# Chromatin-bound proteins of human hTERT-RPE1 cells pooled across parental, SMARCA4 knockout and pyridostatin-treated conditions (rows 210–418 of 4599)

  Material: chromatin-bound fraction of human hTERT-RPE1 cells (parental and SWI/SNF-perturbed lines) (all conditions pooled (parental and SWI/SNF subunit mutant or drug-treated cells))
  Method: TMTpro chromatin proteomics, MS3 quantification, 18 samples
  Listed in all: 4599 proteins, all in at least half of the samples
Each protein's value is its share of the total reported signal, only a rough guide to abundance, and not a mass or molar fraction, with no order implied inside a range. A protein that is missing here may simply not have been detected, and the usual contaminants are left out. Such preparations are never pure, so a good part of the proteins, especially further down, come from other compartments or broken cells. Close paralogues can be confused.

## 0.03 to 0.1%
Gene name	Description	Known location
ABCC1	Multidrug resistance-associated protein 1	cell membrane and basolateral cell membrane
ABCD3	ATP-binding cassette sub-family D member 3	peroxisome
ACTN1	Alpha-actinin-1	cytoplasm and cytoskeleton
ADNP	Activity-dependent neuroprotector homeobox protein	nucleus and chromosome
AKAP8	A-kinase anchor protein 8	nucleus and nucleolus
ALDH18A1	Delta-1-pyrroline-5-carboxylate synthase	mitochondrion
ALDOA	Fructose-bisphosphate aldolase A	cytoplasm and myofibril
ALYREF	THO complex subunit 4	nucleus and cytoplasm
ANXA1	Annexin A1	nucleus and cytoplasm
ANXA6	Annexin A6	cytoplasm and melanosome
API5	Apoptosis inhibitor 5	nucleus and cytoplasm
ARID1A	AT-rich interactive domain-containing protein 1A	nucleus
ASCC3	Activating signal cointegrator 1 complex subunit 3	nucleus and cytoplasm
ASPH	Aspartyl/asparaginyl beta-hydroxylase	endoplasmic reticulum and sarcoplasmic reticulum membrane
ATAD2	ATPase family AAA domain-containing protein 2	nucleus
ATP13A1	Endoplasmic reticulum transmembrane helix translocase	endoplasmic reticulum
ATP2C1	Calcium-transporting ATPase type 2C member 1	Golgi
BAZ1A	Bromodomain adjacent to zinc finger domain protein 1A	nucleus
BMS1	Ribosome biogenesis protein BMS1 homolog	nucleus and nucleolus
BPTF	Nucleosome-remodeling factor subunit BPTF	cytoplasm and nucleus
BRD4	Bromodomain-containing protein 4	nucleus and chromosome
BRIX1	Ribosome biogenesis protein BRX1 homolog	nucleus and nucleolus
CAND1	Cullin-associated NEDD8-dissociated protein 1	cytoplasm and nucleus
CBX5	Chromobox protein homolog 5	nucleus and chromosome
CCT5	T-complex protein 1 subunit epsilon	cytoplasm and cytoskeleton
CCT7	T-complex protein 1 subunit eta	cytoplasm
CHAMP1	Chromosome alignment-maintaining phosphoprotein 1	nucleus and chromosome
CHD2	Chromodomain-helicase-DNA-binding protein 2	nucleus
CKAP5	Cytoskeleton-associated protein 5	cytoplasm and cytoskeleton
COPA	Coatomer subunit alpha	cytoplasm and Golgi
CPSF1	Cleavage and polyadenylation specificity factor subunit 1	nucleus and nucleoplasm
CPSF2	Cleavage and polyadenylation specificity factor subunit 2	nucleus
CPSF6	Cleavage and polyadenylation specificity factor subunit 6	nucleus and nucleoplasm
CSDE1	Cold shock domain-containing protein E1	cytoplasm and stress granule
CSTF3	Cleavage stimulation factor subunit 3	nucleus
CTNNA1	Catenin alpha-1	cytoplasm and cytoskeleton
DDB1	DNA damage-binding protein 1	cytoplasm and nucleus
DDX10	Probable ATP-dependent RNA helicase DDX10	cytoplasm and nucleus
DDX39B	Spliceosome RNA helicase DDX39B	nucleus and cytoplasm
DDX47	Probable ATP-dependent RNA helicase DDX47	nucleus and nucleolus
DDX50	ATP-dependent RNA helicase DDX50	nucleus and nucleolus
DDX51	ATP-dependent RNA helicase DDX51	nucleus and nucleolus
DHX30	ATP-dependent RNA helicase DHX30	cytoplasm and mitochondrion
DHX8	ATP-dependent RNA helicase DHX8	nucleus
DIMT1	Dimethyladenosine transferase	nucleus and nucleoplasm
DKC1	H/ACA ribonucleoprotein complex subunit DKC1	nucleus and nucleolus
DNAJC13	DnaJ homolog subfamily C member 13	early endosome and early endosome membrane
DNTTIP2	Deoxynucleotidyltransferase terminal-interacting protein 2	nucleus and nucleolus
DSG2	Desmoglein-2	cell membrane and cell junction
EHMT2	Histone-lysine N-methyltransferase EHMT2	nucleus and chromosome
EIF6	Eukaryotic translation initiation factor 6	cytoplasm and nucleus
EMC1	ER membrane protein complex subunit 1	endoplasmic reticulum
ENO1	Alpha-enolase	cytoplasm and cell membrane
EP400	E1A-binding protein p400	nucleus
EXOSC3	Exosome complex component RRP40	cytoplasm and nucleus
FLOT2	Flotillin-2	cell membrane and membrane
FTSJ3	pre-rRNA 2'-O-ribose RNA methyltransferase FTSJ3	nucleus and nucleolus
FUBP3	Far upstream element-binding protein 3	nucleus
GNAI2	Guanine nucleotide-binding protein G(i) subunit alpha-2	cytoplasm and cytoskeleton
GNL2	Nucleolar GTP-binding protein 2	nucleus and nucleolus
GNL3	Guanine nucleotide-binding protein-like 3	nucleus and nucleolus
HADHA	Trifunctional enzyme subunit alpha, mitochondrial	mitochondrion
HNRNPA0	Heterogeneous nuclear ribonucleoprotein A0	nucleus
HNRNPA3	Heterogeneous nuclear ribonucleoprotein A3	nucleus
HNRNPAB	Heterogeneous nuclear ribonucleoprotein A/B	nucleus and cytoplasm
HSPA9	Stress-70 protein, mitochondrial	mitochondrion and nucleus
IGF2BP3	Insulin-like growth factor 2 mRNA-binding protein 3	nucleus and cytoplasm
IK	Protein Red	nucleus and nucleoplasm
INTS1	Integrator complex subunit 1	nucleus
IPO5	Importin-5	cytoplasm and nucleus
IQGAP3	Ras GTPase-activating-like protein IQGAP3	
ITPR3	Inositol 1,4,5-trisphosphate-gated calcium channel ITPR3	endoplasmic reticulum and cytoplasmic vesicle
JUP	Junction plakoglobin	cell junction and adherens junction
KIF20A	Kinesin-like protein KIF20A	Golgi and cytoplasm
KIF5B	Kinesin-1 heavy chain	cytoplasm and cytoskeleton
KMT2A	Histone-lysine N-methyltransferase 2A	nucleus
KPNA2	Importin subunit alpha-1	cytoplasm and nucleus
KRR1	KRR1 small subunit processome component homolog	nucleus and nucleolus
KRT8	Keratin, type II cytoskeletal 8	cytoplasm and nucleus
LAS1L	Ribosomal biogenesis protein LAS1L	nucleus and nucleolus
LEMD3	Inner nuclear membrane protein Man1	nucleus
LIG3	DNA ligase 3	mitochondrion and nucleus
LMO7	LIM domain only protein 7	
LRP1	Prolow-density lipoprotein receptor-related protein 1	cell membrane and membrane
LRRC59	Leucine-rich repeat-containing protein 59	microsome membrane and endoplasmic reticulum
MACROH2A2	Core histone macro-H2A.2	nucleus and chromosome
MAGOHB	Protein mago nashi homolog 2	nucleus
MAN2A1	Alpha-mannosidase 2	Golgi
MAP4	Microtubule-associated protein 4	cytoplasm and cytoskeleton
MCM2	DNA replication licensing factor MCM2	nucleus and chromosome
MCM3	DNA replication licensing factor MCM3	nucleus and chromosome
MCM3AP	Germinal-center associated nuclear protein	nucleus and nuclear pore complex
MCM7	DNA replication licensing factor MCM7	nucleus and chromosome
MDC1	Mediator of DNA damage checkpoint protein 1	nucleus and chromosome
MPHOSPH10	U3 small nucleolar ribonucleoprotein protein MPP10	nucleus and nucleolus
MSH6	DNA mismatch repair protein Msh6	nucleus and chromosome
MTA1	Metastasis-associated protein MTA1	nucleus and cytoplasm
MTDH	Protein LYRIC	endoplasmic reticulum and nucleus
MTHFD1	C-1-tetrahydrofolate synthase, cytoplasmic	cytoplasm
MVP	Major vault protein	cytoplasm and nucleus
MYLK	Myosin light chain kinase, smooth muscle	cytoplasm and cell projection
MYO18A	Unconventional myosin-XVIIIa	Golgi and cytoplasm
MYO1C	Unconventional myosin-Ic	cytoplasm and nucleus
NDUFS1	NADH-ubiquinone oxidoreductase 75 kDa subunit, mitochondrial	mitochondrion
NIPBL	Nipped-B-like protein	nucleus and chromosome
NOL6	Nucleolar protein 6	nucleus and nucleolus
NOL8	Nucleolar protein 8	nucleus and nucleolus
NOLC1	Nucleolar and coiled-body phosphoprotein 1	nucleus and nucleolus
NOP14	Nucleolar protein 14	nucleus and nucleolus
NSF	Vesicle-fusing ATPase	cytoplasm
NUDT21	Cleavage and polyadenylation specificity factor subunit 5	nucleus and cytoplasm
NUP107	Nuclear pore complex protein Nup107	nucleus and nuclear pore complex
NUP133	Nuclear pore complex protein Nup133	nucleus and nuclear pore complex
NUP153	Nuclear pore complex protein Nup153	nucleus and nuclear pore complex
NUP155	Nuclear pore complex protein Nup155	nucleus and nuclear pore complex
NUP160	Nuclear pore complex protein Nup160	nucleus and nuclear pore complex
NUP188	Nucleoporin NUP188	nucleus and nuclear pore complex
NUP210	Nuclear pore membrane glycoprotein 210	nucleus and nuclear pore complex
NUP50	Nuclear pore complex protein Nup50	nucleus and nuclear pore complex
NVL	Nuclear valosin-containing protein-like	nucleus and nucleoplasm
NXF1	Nuclear RNA export factor 1	nucleus and nucleoplasm
PA2G4	Proliferation-associated protein 2G4	cytoplasm and nucleus
PAXBP1	PAX3- and PAX7-binding protein 1	nucleus
PCBP1	Poly(rC)-binding protein 1	nucleus and cytoplasm
PCM1	Pericentriolar material 1 protein	cytoplasm and cytoskeleton
PDLIM7	PDZ and LIM domain protein 7	cytoplasm and cytoskeleton
PDS5A	Sister chromatid cohesion protein PDS5 homolog A	nucleus
PDS5B	Sister chromatid cohesion protein PDS5 homolog B	nucleus
PELP1	Proline-, glutamic acid- and leucine-rich protein 1	nucleus and nucleolus
PHB1	Prohibitin 1	mitochondrion and nucleus
PHB2	Prohibitin-2	mitochondrion and cytoplasm
PHF2	Lysine-specific demethylase PHF2	nucleus and nucleolus
PHF3	PHD finger protein 3	
PHIP	PH-interacting protein	nucleus
POLDIP3	Polymerase delta-interacting protein 3	nucleus and cytoplasm
POLR1A	DNA-directed RNA polymerase I subunit RPA1	nucleus and nucleolus
POLR2B	DNA-directed RNA polymerase II subunit RPB2	nucleus
PPIB	Peptidyl-prolyl cis-trans isomerase B	virion and endoplasmic reticulum
PRP4K	Serine/threonine-protein kinase PRP4 homolog	nucleus and chromosome
PRPF4	U4/U6 small nuclear ribonucleoprotein Prp4	nucleus
PRPF40A	Pre-mRNA-processing factor 40 homolog A	nucleus
PRPF6	Pre-mRNA-processing factor 6	nucleus and nucleoplasm
PUM3	Pumilio homolog 3	nucleus and nucleolus
RACK1	Small ribosomal subunit protein RACK1	cell membrane and cytoplasm
RAD21	Double-strand-break repair protein rad21 homolog	nucleus and chromosome
RAI14	Ankycorbin	cytoplasm and cytoskeleton
RAN	GTP-binding nuclear protein Ran	nucleus and cytoplasm
RBBP6	E3 ubiquitin-protein ligase RBBP6	nucleus and nucleolus
RBM14	RNA-binding protein 14	nucleus and nucleolus
RBMX	RNA-binding motif protein, X chromosome	nucleus
RCC1	Regulator of chromosome condensation	nucleus and chromosome
RPL11	Large ribosomal subunit protein uL5	nucleus and nucleolus
RPL13A	Large ribosomal subunit protein uL13	cytoplasm
RPL17	Large ribosomal subunit protein uL22	cytoplasm
RPL18A	Large ribosomal subunit protein eL20	cytoplasm
RPL23	Large ribosomal subunit protein uL14	cytoplasm
RPL3	Large ribosomal subunit protein uL3	nucleus and nucleolus
RPL32	Large ribosomal subunit protein eL32	cytoplasm
RPL6	Large ribosomal subunit protein eL6	cytoplasm and cytosol
RPL7L1	Ribosomal protein uL30-like	
RPLP0	Large ribosomal subunit protein uL10	nucleus and cytoplasm
RPN2	Dolichyl-diphosphooligosaccharide--protein glycosyltransferase subunit 2	endoplasmic reticulum
RRP1	Ribosomal RNA processing protein 1 homolog A	nucleus and nucleolus
RSF1	Remodeling and spacing factor 1	nucleus
RTCB	RNA-splicing ligase RtcB homolog	nucleus and cytoplasm
RTRAF	RNA transcription, translation and transport factor protein	nucleus and cytoplasm
RUVBL1	RuvB-like 1	nucleus and nucleoplasm
SAFB2	Scaffold attachment factor B2	cytoplasm and nucleus
SIN3A	Paired amphipathic helix protein Sin3a	nucleus and nucleolus
SMARCA1	SWI/SNF-related matrix-associated actin-dependent regulator of chromatin subfamily A member 1	nucleus and chromosome
SMARCA5	SWI/SNF-related matrix-associated actin-dependent regulator of chromatin subfamily A member 5	nucleus and chromosome
SMARCC1	SWI/SNF complex subunit SMARCC1	nucleus and cytoplasm
SMARCC2	SWI/SNF complex subunit SMARCC2	nucleus
SMC5	Structural maintenance of chromosomes protein 5	nucleus and chromosome
SMC6	Structural maintenance of chromosomes protein 6	nucleus and chromosome
SMU1	WD40 repeat-containing protein SMU1	cytoplasm and nucleus
SND1	Staphylococcal nuclease domain-containing protein 1	cytoplasm and nucleus
SNRPD2	Small nuclear ribonucleoprotein Sm D2	cytoplasm and cytosol
SNRPD3	Small nuclear ribonucleoprotein Sm D3	cytoplasm and cytosol
SNW1	SNW domain-containing protein 1	nucleus
SPECC1L	Cytospin-A	cytoplasm and cytoskeleton
SPEN	Msx2-interacting protein	nucleus
SRSF9	Serine/arginine-rich splicing factor 9	nucleus
STAG1	Cohesin subunit SA-1	nucleus and chromosome
SUPT5H	Transcription elongation factor SPT5	nucleus
SUPT6H	Transcription elongation factor SPT6	nucleus
SYMPK	Symplekin	cytoplasm and cytoskeleton
TASOR	Protein TASOR	nucleus and chromosome
TASOR2	Protein TASOR 2	
TCOF1	Treacle protein	nucleus and nucleolus
THOC1	THO complex subunit 1	nucleus and nucleoplasm
THRAP3	Thyroid hormone receptor-associated protein 3	nucleus and nucleoplasm
TMEM165	Putative divalent cation/proton antiporter TMEM165	Golgi
TOMM70	Mitochondrial import receptor subunit TOM70	mitochondrion
TRIM28	Transcription intermediary factor 1-beta	nucleus
UFL1	E3 UFM1-protein ligase 1	endoplasmic reticulum and cytoplasm
UQCRC2	Cytochrome b-c1 complex subunit 2, mitochondrial	mitochondrion
UTP11	Probable U3 small nucleolar RNA-associated protein 11	nucleus and nucleolus
UTP4	U3 small nucleolar RNA-associated protein 4 homolog	nucleus and nucleolus
UTRN	Utrophin	postsynaptic cell membrane and cytoplasm
VCL	Vinculin	cell membrane and cell junction
VCP	Transitional endoplasmic reticulum ATPase	cytoplasm and cytosol
VDAC1	Non-selective voltage-gated ion channel VDAC1	mitochondrion and cell membrane
VRK1	Serine/threonine-protein kinase VRK1	nucleus and cytoplasm
WDR46	WD repeat-containing protein 46	nucleus and nucleolus
XRN2	5'-3' exoribonuclease 2	nucleus and nucleolus
ZMYND8	MYND-type zinc finger-containing chromatin reader ZMYND8	nucleus and chromosome
ZNF326	DBIRD complex subunit ZNF326	nucleus
ZNF800	Zinc finger protein 800	nucleus